**VC_A0803 – Serine protease, putative in Vibrio cholerae**

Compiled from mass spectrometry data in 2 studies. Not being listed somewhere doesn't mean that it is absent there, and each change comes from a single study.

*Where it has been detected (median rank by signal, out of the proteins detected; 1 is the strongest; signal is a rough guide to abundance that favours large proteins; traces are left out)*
cultured cells [#1200 of 2200 (1 study)]

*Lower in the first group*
isolated membrane fraction of Vibrio cholerae N16961 grown in LB broth | rssP::kan mutant vs wild type | 19x (n=2)
Vibrio cholerae cells | luxO and hapR double knockout vs luxO knockout | 2.5x (n=4)